== Aldh16a1 (Aldehyde dehydrogenase family 16 member A1), Rattus norvegicus ==

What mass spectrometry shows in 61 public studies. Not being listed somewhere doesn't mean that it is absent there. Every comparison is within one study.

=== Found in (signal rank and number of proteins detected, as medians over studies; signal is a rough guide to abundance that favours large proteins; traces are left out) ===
NR8383 macrophages; no. 250 of 1300 (1 study)
NR8383 cells; no. 500 of 3700 (2 studies, 260 to 750)
cardiac fibroblasts; no. 720 of 2800 (1 study)
astrocytes; no. 900 of 3700 (1 study)
kidney; no. 1100 of 5100 (5 studies, 880 to 2200)
spleen; no. 820 of 2600 (1 study)
INS-1 cells; no. 1300 of 5000 (1 study)
primitive heart tube; no. 1500 of 7100 (1 study)
heart primordium; no. 1600 of 7200 (1 study)
thymus; no. 1200 of 3800 (1 study)
INS-1E cells; no. 2000 of 10000 (1 study)
liver; no. 1100 of 3300 (12 studies, middle half 970 to 1400)
kidney tubules; no. 1500 of 5900 (1 study)
ovary; no. 990 of 2400 (1 study)
urine; no. 920 of 1900 (1 study)
right atrium; no. 1700 of 5700 (1 study)
cardiomyocytes; no. 1400 of 4000 (3 studies, 1100 to 2600)
left atrium; no. 1700 of 5600 (1 study)
right ventricle; no. 1700 of 5300 (1 study)
lung; no. 1600 of 5100 (3 studies, 1500 to 1800)
left ventricle; no. 1700 of 5400 (1 study)
prostate; no. 1500 of 3900 (1 study)
Sertoli cells; no. 1700 of 4400 (1 study)
RCS cells; no. 1500 of 3400 (1 study)
INS-1 832/13 cells; no. 1500 of 3200 (1 study)
skeletal muscle; no. 1500 of 3400 (1 study)
heart left ventricle; no. 1600 of 3600 (2 studies, 1300 to 1800)
glomerulus; no. 2100 of 6200 (1 study)
heart; no. 1800 of 4500 (6 studies, 950 to 2400)
PC12 cells; no. 1600 of 3600 (3 studies, 1000 to 1900)
cochlea; no. 1300 of 2000 (1 study)
primary hepatocytes; no. 1300 of 2200 (1 study)
submandibular gland; no. 2100 of 4700 (1 study)
cultured neuronal cells; no. 2400 of 6300 (1 study)
heart ventricle; no. 1400 of 2100 (1 study)
spinal cord; no. 2700 of 6200 (3 studies, 1300 to 2900)
testis; no. 2200 of 4200 (2 studies, 1900 to 2500)
bone marrow mesenchymal stromal cells; no. 3200 of 7300 (1 study)
spermatocytes; no. 2800 of 4300 (1 study)
neurointermediate lobe of pituitary; no. 4300 of 7300 (2 studies, 4100 to 4500)

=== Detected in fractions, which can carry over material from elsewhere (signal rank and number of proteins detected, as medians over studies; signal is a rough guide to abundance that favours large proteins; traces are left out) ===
L6 myoblasts, membranes; no. 870 of 6200 (1 study)
INS-1E cells, cytoplasm; no. 980 of 6800 (1 study)
liver, microsomes; no. 1200 of 5400 (1 study)

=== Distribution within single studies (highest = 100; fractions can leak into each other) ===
spleen 100, kidney 80, liver 55, lung 33, down to brain 6
kidney 100, skeletal muscle 43, lung 39, testis 22
fractions of INS-1E cells: cytoplasm 100, whole 31, membranes 2, nucleus 2

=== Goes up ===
hypoxia-ischemia with placebo vs sham surgery [right brain hemisphere of postnatal day 7 Wistar rat pups]: 1.9-fold (n=12)
MCAO with 7 days reperfusion vs sham [right cerebral cortex of adult rats]: 2.5-fold (n=4)
MCAO with 14 days reperfusion vs sham [right cerebral cortex of adult rats]: 2-fold (n=4)
spinal cord injury vs sham-operated control [T10 spinal cord tissue of adult female rats]: 4.1-fold (n=3)

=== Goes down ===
3 days of differentiation vs undifferentiated myoblasts [membrane-enriched fraction of rat L6 myoblast cell line differentiated into myotubes]: 1.4-fold (n=3)
7-day myotubes vs undifferentiated myoblasts [membrane-enriched fraction of rat L6 myoblast cell line differentiated into myotubes]: 1.5-fold (n=3)

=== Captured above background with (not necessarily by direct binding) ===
AKAP2 immunoprecipitation vs control IgG [anti-AKAP2 immunoprecipitations from primary rat cardiac fibroblasts]: quantified only in AKAP2 IP (n=3)

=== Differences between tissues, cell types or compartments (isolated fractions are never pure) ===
cardiac fibroblasts vs cardiomyocytes [Rattus norvegicus]: 1.8-fold higher (n=3)
defect callus with scaffold vs contralateral bone, diabetic rats, 21 days [femoral bone tissue of rats]: 1.6-fold lower (n=4)
cytoplasm vs total lysate [Rattus norvegicus INS-1E cells]: 2.3-fold higher (n=3)
membrane fraction vs total lysate [Rattus norvegicus INS-1E cells]: 16-fold lower (n=3)
nucleus vs total lysate [Rattus norvegicus INS-1E cells]: 14-fold lower (n=3)
kidney vs lung [Rattus norvegicus]: 2.7-fold higher (n=8, technical repeats)
liver vs brain [Rattus norvegicus]: 9.1-fold higher (n=8, technical repeats)
lung vs kidney [Rattus norvegicus]: 2.8-fold lower (n=4)
leg muscle vs kidney [Rattus norvegicus]: 2.1-fold lower (n=4)
testis vs liver, both fresh frozen [Rattus norvegicus]: 2.2-fold lower (n=4)
testis vs kidney [Rattus norvegicus]: 4.4-fold lower (n=4)